## Proteins near APEX2-SEC23B at ER exit sites in TECPR2-mutant human 293T cells

SEC23B is a paralogue of SEC23A in the inner COPII coat and is mutated in congenital dyserythropoietic anaemia type II. APEX2 fused to SEC23B biotinylates neighbouring proteins in living cells, which are compared with those labelled by APEX2 alone. The cells carry a CRISPR-made truncation in TECPR2, the gene mutated in hereditary sensory and autonomic neuropathy 9.

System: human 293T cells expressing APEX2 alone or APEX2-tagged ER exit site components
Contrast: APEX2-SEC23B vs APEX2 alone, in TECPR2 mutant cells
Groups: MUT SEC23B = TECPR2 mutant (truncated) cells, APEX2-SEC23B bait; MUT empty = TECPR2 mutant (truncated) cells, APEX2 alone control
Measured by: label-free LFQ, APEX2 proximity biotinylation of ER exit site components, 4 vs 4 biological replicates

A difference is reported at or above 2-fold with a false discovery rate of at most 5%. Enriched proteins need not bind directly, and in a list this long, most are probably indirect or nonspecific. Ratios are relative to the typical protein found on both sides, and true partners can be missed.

Of 926 proteins tested, 241 were enriched.

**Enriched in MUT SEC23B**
SEC23B, Protein transport protein Sec23B [Q15437] | 14000×
SEC31A, Protein transport protein Sec31A [O94979] | 260×
SEC16A, Protein transport protein Sec16A [O15027] | 250×
SEC23IP, SEC23-interacting protein [Q9Y6Y8] | 86×
SEC23A, Protein transport protein Sec23A [Q15436] | 73×
MAP1B, Microtubule-associated protein 1B [P46821] | 54×
ATXN2L, Ataxin-2-like protein [Q8WWM7] | 44×
USP9X, Ubiquitin carboxyl-terminal hydrolase 9X [Q93008] | 41×
VCP, Transitional endoplasmic reticulum ATPase [P55072] | 35×
ACTN4, Alpha-actinin-4 [O43707] | 31×
UPF1, Regulator of nonsense transcripts 1 [Q92900] | 28×
RANBP2, E3 SUMO-protein ligase RanBP2 [P49792] | 24×
SEC24C, Protein transport protein Sec24C [P53992] | 24×
EIF3A, Eukaryotic translation initiation factor 3 subunit A [Q14152] | 24×
FLNB, Filamin-B [O75369] | 22×
SEC24B, Protein transport protein Sec24B [O95487] | 22×
EIF3C/EIF3CL, Eukaryotic translation initiation factor 3 subunit C [Q99613] | 21×
ANXA7, Annexin A7 [P20073] | 21×
PRRC2A, Protein PRRC2A [P48634] | 21×
IRS2, Insulin receptor substrate 2 [Q9Y4H2] | 20×
AFDN, Afadin [P55196] | 19×
MYH10, Myosin-10 [P35580] | 19×
PRRC2C, Protein PRRC2C [Q9Y520] | 18×
ESYT1, Extended synaptotagmin-1 [Q9BSJ8] | 18×
SEC24A, Protein transport protein Sec24A [O95486] | 17×
EIF4G1, Eukaryotic translation initiation factor 4 gamma 1 [E9PGM1] | 16×
IQGAP1, Ras GTPase-activating-like protein IQGAP1 [P46940] | 16×
ANXA11, Annexin A11 [P50995] | 16×
CKAP5, Cytoskeleton-associated protein 5 [Q14008] | 15×
UBAP2L, Ubiquitin-associated protein 2-like [Q14157] | 15×
CLTC, Clathrin heavy chain 1 [Q00610] | 15×
SPTAN1, Spectrin alpha chain, non-erythrocytic 1 [Q13813] | 12×
EIF4G3, Eukaryotic translation initiation factor 4 gamma 3 [O43432] | 11×
EPB41L2, Band 4.1-like protein 2 [O43491] | 11×
USO1, General vesicular transport factor p115 [O60763] | 11×
IRS4, Insulin receptor substrate 4 [O14654] | 11×
DYNC1H1, Cytoplasmic dynein 1 heavy chain 1 [Q14204] | 11×
CTNND1, Catenin delta-1 [O60716] | 10×
SF3B1, Splicing factor 3B subunit 1 [O75533] | 9.5×
EPB41L3, Erythrocyte membrane protein band 4.1 like 3 [A8K968] | 9×
CAPRIN1, Caprin-1 [Q14444] | 8.4×
FAM120A, Constitutive coactivator of PPAR-gamma-like protein 1 [Q9NZB2] | 8.3×
SPTBN1, Spectrin beta chain, non-erythrocytic 1 [Q01082] | 8.1×
CANX, Calnexin [P27824] | 7.8×
EDC4, Enhancer of mRNA-decapping protein 4 [Q6P2E9] | 7.6×
EIF3B, Eukaryotic translation initiation factor 3 subunit B [P55884] | 7.2×
HUWE1, E3 ubiquitin-protein ligase HUWE1 [Q7Z6Z7] | 7.2×
MIA3, Transport and Golgi organization protein 1 homolog [Q5JRA6] | 7.1×
IPO7, Importin-7 [O95373] | 7×
MYH9, Myosin-9 [P35579] | 7×
MDN1, Midasin [Q9NU22] | 6.9×
TLN1, Talin-1 [Q9Y490] | 6.5×
EIF3E, Eukaryotic translation initiation factor 3 subunit E [P60228] | 6.4×
NUDT21, Cleavage and polyadenylation specificity factor subunit 5 [O43809] | 6.3×
PABPC4, Polyadenylate-binding protein 4 [Q13310] | 6.2×
YTHDF2, YTH domain-containing family protein 2 [Q9Y5A9] | 5.8×
EEF1D, Elongation factor 1-delta [P29692] | 5.8×
ITPR3, Inositol 1,4,5-trisphosphate-gated calcium channel ITPR3 [Q14573] | 5.8×
IARS1, Isoleucine--tRNA ligase, cytoplasmic [P41252] | 5.6×
FKBP4, Peptidyl-prolyl cis-trans isomerase FKBP4 [Q02790] | 5.6×
TRIP12, E3 ubiquitin-protein ligase TRIP12 [Q14669] | 5.4×
IPO5, Importin-5 [O00410] | 5.4×
RIF1, Telomere-associated protein RIF1 [Q5UIP0] | 5.3×
CNOT1, CCR4-NOT transcription complex subunit 1 [A5YKK6] | 5.2×
DDX1, ATP-dependent RNA helicase DDX1 [Q92499] | 5.1×
FHL1, Four and a half LIM domains protein 1 [Q13642] | 5.1×
CAD, Multifunctional protein CAD [P27708] | 5.1×
EPPK1, Epiplakin [P58107] | 5×
RTN4, Reticulon-4 [Q9NQC3] | 4.9×
AIMP2, Aminoacyl tRNA synthase complex-interacting multifunctional protein 2 [Q13155] | 4.9×
FUBP3, Far upstream element-binding protein 3 [Q96I24] | 4.8×
LIMA1, LIM domain and actin-binding protein 1 [Q9UHB6] | 4.8×
SMC2, Structural maintenance of chromosomes protein 2 [O95347] | 4.8×
GCN1, Stalled ribosome sensor GCN1 [Q92616] | 4.8×
ST13/ST13P5/ST13P4, Hsc70-interacting protein [P50502] | 4.6×
CYFIP1, Cytoplasmic FMR1-interacting protein 1 [Q7L576] | 4.5×
CTTN, Src substrate cortactin [Q14247] | 4.5×
DIDO1, Death-inducer obliterator 1 [Q9BTC0] | 4.5×
CSDE1, Cold shock domain-containing protein E1 [O75534] | 4.4×
FLNA, Filamin-A [P21333] | 4.4×
GOLGA2, Golgin subfamily A member 2 [Q08379] | 4.4×
SPART, Spartin [Q8N0X7] | 4.3×
PRMT1, Protein arginine N-methyltransferase 1 [Q99873] | 4.3×
BCAP31, B-cell receptor-associated protein 31 [P51572] | 4.3×
SUGP2, SURP and G-patch domain-containing protein 2 [Q8IX01] | 4.3×
EIF3I, Eukaryotic translation initiation factor 3 subunit I [Q13347] | 4.3×
ESYT2, Extended synaptotagmin-2 [A0FGR8] | 4.2×
PRPF8, Pre-mRNA-processing-splicing factor 8 [Q6P2Q9] | 4.2×
SNRNP200, U5 small nuclear ribonucleoprotein 200 kDa helicase [O75643] | 4.2×
PABPC1, Polyadenylate-binding protein 1 [P11940] | 4.2×
SCAMP3, Secretory carrier-associated membrane protein 3 [O14828] | 4.1×
QARS1, Glutamine--tRNA ligase [P47897] | 4×
RARS1, Arginine--tRNA ligase, cytoplasmic [P54136] | 3.9×
IMPDH2, Inosine-5'-monophosphate dehydrogenase 2 [P12268] | 3.8×
TSG101, Tumor susceptibility gene 101 protein [Q99816] | 3.7×
SNX9, Sorting nexin-9 [Q9Y5X1] | 3.7×
YIPF5, Protein YIPF5 [Q969M3] | 3.7×
HNRNPUL1, Heterogeneous nuclear ribonucleoprotein U-like protein 1 [Q9BUJ2] | 3.7×
HCFC1, Host cell factor 1 [A6NEM2] | 3.7×
SMN1, Survival motor neuron protein [Q16637] | 3.7×
SMC4, Structural maintenance of chromosomes protein 4 [Q9NTJ3] | 3.6×
KPNA3, Importin subunit alpha-4 [O00505] | 3.5×
AGAP3, Arf-GAP with GTPase, ANK repeat and PH domain-containing protein 3 [Q96P47] | 3.5×
EPRS1, Bifunctional glutamate/proline--tRNA ligase [P07814] | 3.4×
PAICS, Bifunctional phosphoribosylaminoimidazole carboxylase/phosphoribosylaminoimidazole succinocarboxamide synthetase [P22234] | 3.2×
LARS1, Leucine--tRNA ligase, cytoplasmic [Q9P2J5] | 3.2×
CNN3, Calponin-3 [Q15417] | 3.2×
SND1, Staphylococcal nuclease domain-containing protein 1 [Q7KZF4] | 3.1×
FXR2, RNA-binding protein FXR2 [P51116] | 3.1×
TRIM28, Transcription intermediary factor 1-beta [Q13263] | 3.1×
U2SURP, U2 snRNP-associated SURP motif-containing protein [O15042] | 3.1×
LSM12, Protein LSM12 [Q3MHD2] | 3.1×
XPO5, Exportin-5 [Q9HAV4] | 3.1×
DDX3X, ATP-dependent RNA helicase DDX3X [O00571] | 3×
DDX20, Probable ATP-dependent RNA helicase DDX20 [Q9UHI6] | 3×
EFTUD2, 116 kDa U5 small nuclear ribonucleoprotein component [Q15029] | 3×
ALDOA, Fructose-bisphosphate aldolase A [P04075] | 2.9×
SEPTIN7, Septin-7 [Q16181] | 2.9×
MARS1, Methionine--tRNA ligase, cytoplasmic [P56192] | 2.9×
HDLBP, Vigilin [Q00341] | 2.9×
DYNC1LI1, Cytoplasmic dynein 1 light intermediate chain 1 [Q9Y6G9] | 2.8×
NUP153, Nuclear pore complex protein Nup153 [P49790] | 2.8×
KPNB1, Importin subunit beta-1 [Q14974] | 2.8×
EIF3G, Eukaryotic translation initiation factor 3 subunit G [O75821] | 2.7×
FMR1, Fragile X messenger ribonucleoprotein 1 [Q06787] | 2.7×
RUVBL1, RuvB-like 1 [Q9Y265] | 2.6×
XPO1, Exportin-1 [O14980] | 2.6×
PEF1, Peflin [Q9UBV8] | 2.6×
LCP1, Plastin-2 [P13796] | 2.6×
UBAP2, Ubiquitin-associated protein 2 [Q5T6F2] | 2.6×
EML4, Echinoderm microtubule-associated protein-like 4 [Q9HC35] | 2.6×
NOP58, Nucleolar protein 58 [Q9Y2X3] | 2.6×
PSMC4, 26S proteasome regulatory subunit 6B [P43686] | 2.6×
TNPO1, Transportin-1 [Q92973] | 2.6×
TXLNA, Alpha-taxilin [P40222] | 2.5×
NCAPH, Condensin complex subunit 2 [Q15003] | 2.5×
EMD, Emerin [P50402] | 2.5×
PYCR2, Pyrroline-5-carboxylate reductase 2 [Q96C36] | 2.5×
GTPBP4, GTP-binding protein 4 [Q9BZE4] | 2.5×
CHERP, Calcium homeostasis endoplasmic reticulum protein [Q8IWX8] | 2.4×
DDB1, DNA damage-binding protein 1 [Q16531] | 2.4×
TAF15, TATA-binding protein-associated factor 2N [Q92804] | 2.4×
RHBDD2, Rhomboid domain-containing protein 2 [Q6NTF9] | 2.4×
TXLNG, Gamma-taxilin [Q9NUQ3] | 2.3×
PDCD6IP, Programmed cell death 6-interacting protein [Q8WUM4] | 2.3×
AP2B1, AP-2 complex subunit beta [P63010] | 2.3×
THRAP3, Thyroid hormone receptor-associated protein 3 [Q9Y2W1] | 2.3×
CAND1, Cullin-associated NEDD8-dissociated protein 1 [Q86VP6] | 2.3×
COPA, Coatomer subunit alpha [P53621] | 2.3×
TARS1, Threonine--tRNA ligase 1, cytoplasmic [P26639] | 2.3×
PPP6R1, Serine/threonine-protein phosphatase 6 regulatory subunit 1 [Q9UPN7] | 2.3×
VPS35, Vacuolar protein sorting-associated protein 35 [Q96QK1] | 2.3×
FXR1, RNA-binding protein FXR1 [P51114] | 2.3×
EXOSC10, Exosome complex component 10 [Q01780] | 2.2×
SNRPA, U1 small nuclear ribonucleoprotein A [P09012] | 2.2×
KPNA2, Importin subunit alpha-1 [P52292] | 2.2×
SNRPD1, Small nuclear ribonucleoprotein Sm D1 [P62314] | 2.2×
SUMO1, Small ubiquitin-related modifier 1 [P63165] | 2.2×
CACYBP, Calcyclin-binding protein [Q9HB71] | 2.2×
CTPS1, CTP synthase 1 [P17812] | 2.2×
POLR2B, DNA-directed RNA polymerase II subunit RPB2 [P30876] | 2.2×
EDC3, Enhancer of mRNA-decapping protein 3 [Q96F86] | 2.1×
KTN1, Kinectin [Q86UP2] | 2.1×
ACBD3, Golgi resident protein GCP60 [Q9H3P7] | 2.1×
SNRPD2, Small nuclear ribonucleoprotein Sm D2 [P62316] | 2.1×
ADD1, Alpha-adducin [P35611] | 2.1×
YWHAE, 14-3-3 protein epsilon [P62258] | 2.1×
PFKP, ATP-dependent 6-phosphofructokinase, platelet type [Q01813] | 2.1×
PSMC1, 26S proteasome regulatory subunit 4 [P62191] | 2×
ALDH18A1, Delta-1-pyrroline-5-carboxylate synthase [P54886] | 2×
PKP2, Plakophilin-2 [Q99959] | 2×
KRT18, Keratin, type I cytoskeletal 18 [P05783] | 2×
ZC3HAV1, Zinc finger CCCH-type antiviral protein 1 [Q7Z2W4] | 2×
NUP160, Nuclear pore complex protein Nup160 [Q12769] | 2×
TP53, Cellular tumor antigen p53 [P04637] | 2×
AIMP1, Aminoacyl tRNA synthase complex-interacting multifunctional protein 1 [Q12904] | 2×

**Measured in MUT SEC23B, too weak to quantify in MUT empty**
EIF3L, Eukaryotic translation initiation factor 3 subunit L [Q9Y262] | 4/4 replicates
TFG, Protein TFG [Q92734] | 4/4 replicates
HGS, Hepatocyte growth factor-regulated tyrosine kinase substrate [O14964] | 4/4 replicates
CEP170, Centrosomal protein of 170 kDa [Q5SW79] | 4/4 replicates
AKAP12, A-kinase anchor protein 12 [Q02952] | 4/4 replicates
TJP2, Tight junction protein 2 [Q9UDY2] | 4/4 replicates
EZR, Ezrin [P15311] | 4/4 replicates
DSG2, Desmoglein-2 [Q14126] | 4/4 replicates
GIT1, ARF GTPase-activating protein GIT1 [Q9Y2X7] | 4/4 replicates
LASP1, LIM and SH3 domain protein 1 [Q14847] | 4/4 replicates
SPAG9, C-Jun-amino-terminal kinase-interacting protein 4 [O60271] | 4/4 replicates
USP10, Ubiquitin carboxyl-terminal hydrolase 10 [Q14694] | 4/4 replicates
ZYX, Zyxin [Q15942] | 4/4 replicates
DIAPH1, Protein diaphanous homolog 1 [O60610] | 4/4 replicates
AKAP1, A-kinase anchor protein 1, mitochondrial [Q92667] | 4/4 replicates
AKAP13, A-kinase anchor protein 13 [Q12802] | 4/4 replicates
GAPVD1, GTPase-activating protein and VPS9 domain-containing protein 1 [F8W9S7] | 4/4 replicates
SYNGR2, Synaptogyrin-2 [O43760] | 4/4 replicates
PRRC1, Protein PRRC1 [Q96M27] | 4/4 replicates
MAPRE1, Microtubule-associated protein RP/EB family member 1 [Q15691] | 4/4 replicates
MIA2, Melanoma inhibitory activity protein 2 [Q96PC5] | 4/4 replicates
LSR, Lipolysis-stimulated lipoprotein receptor [Q86X29] | 4/4 replicates
YTHDF1, YTH domain-containing family protein 1 [Q9BYJ9] | 4/4 replicates
DHX36, ATP-dependent DNA/RNA helicase DHX36 [Q9H2U1] | 4/4 replicates
PPP1R12A, Protein phosphatase 1 regulatory subunit 12A [O14974] | 4/4 replicates
PRRC2B, Protein PRRC2B [Q5JSZ5] | 4/4 replicates
HECTD1, E3 ubiquitin-protein ligase HECTD1 [Q9ULT8] | 4/4 replicates
FAM98A, Protein FAM98A [Q8NCA5] | 4/4 replicates
PTPN23, Tyrosine-protein phosphatase non-receptor type 23 [Q9H3S7] | 4/4 replicates
KIF11, Kinesin-like protein KIF11 [P52732] | 4/4 replicates
STAU1, Double-stranded RNA-binding protein Staufen homolog 1 [O95793] | 4/4 replicates
BIRC6, Dual E2 ubiquitin-conjugating enzyme/E3 ubiquitin-protein ligase BIRC6 [Q9NR09] | 4/4 replicates
CRYBG1, Beta/gamma crystallin domain-containing protein 1 [Q9Y4K1] | 4/4 replicates
YTHDF3, YTH domain-containing family protein 3 [Q7Z739] | 4/4 replicates
UBR4, E3 ubiquitin-protein ligase UBR4 [Q5T4S7] | 4/4 replicates
WNK1, Serine/threonine-protein kinase WNK1 [Q9H4A3] | 4/4 replicates
CLTA, Clathrin light chain A [P09496] | 4/4 replicates
STAM, Signal transducing adapter molecule 1 [Q92783] | 4/4 replicates
TTK, Dual specificity protein kinase TTK [P33981] | 4/4 replicates
CLASP2, CLIP-associating protein 1 [E7ERI8] | 4/4 replicates
POLR2A, DNA-directed RNA polymerase II subunit RPB1 [P24928] | 4/4 replicates
WDR6, tRNA (34-2'-O)-methyltransferase regulator WDR6 [Q9NNW5] | 4/4 replicates
GOLGA3, Golgin subfamily A member 3 [Q08378] | 4/4 replicates
ANK3, Ankyrin-3 [Q12955] | 4/4 replicates
CPSF6, Cleavage and polyadenylation specificity factor subunit 6 [Q16630] | 4/4 replicates
ANKHD1, Ankyrin repeat and KH domain-containing protein 1 [Q8IWZ3] | 4/4 replicates
YWHAG, 14-3-3 protein gamma [P61981] | 4/4 replicates
MYCBP2, E3 ubiquitin-protein ligase MYCBP2 [O75592] | 4/4 replicates
TFRC, Transferrin receptor protein 1 [P02786] | 4/4 replicates
SLC35E1, Solute carrier family 35 member E1 [Q96K37] | 4/4 replicates
GOLGA5, Golgin subfamily A member 5 [Q8TBA6] | 4/4 replicates
CDC42, Cell division control protein 42 homolog [P60953] | 4/4 replicates
GIGYF2, GRB10-interacting GYF protein 2 [Q6Y7W6] | 4/4 replicates
SPTLC1, Serine palmitoyltransferase 1 [O15269] | 4/4 replicates
ACTN1, Alpha-actinin-1 [P12814] | 4/4 replicates
LAS1L, Ribosomal biogenesis protein LAS1L [Q9Y4W2] | 4/4 replicates
ROCK2, Rho-associated protein kinase 2 [O75116] | 4/4 replicates
CC2D1A, Coiled-coil and C2 domain-containing protein 1A [Q6P1N0] | 4/4 replicates
SEC24D, Protein transport protein Sec24D [O94855] | 4/4 replicates
BPTF, Nucleosome-remodeling factor subunit BPTF [Q12830] | 4/4 replicates
NCKAP1, Nck-associated protein 1 [Q9Y2A7] | 4/4 replicates
EPS15L1, Epidermal growth factor receptor substrate 15-like 1 [Q9UBC2] | 4/4 replicates
USP36, Ubiquitin carboxyl-terminal hydrolase 36 [Q9P275] | 4/4 replicates
TNKS1BP1, 182 kDa tankyrase-1-binding protein [Q9C0C2] | 4/4 replicates
CPSF7, Cleavage and polyadenylation specificity factor subunit 7 [Q8N684] | 4/4 replicates

SEC31A, the exit-site scaffold SEC16A, SEC23IP and SEC23A lead the list; SEC24A, SEC24B, SEC24C and TFG are also enriched. Annexins A7 and A11, which have been linked to ER exit site organisation, are also enriched.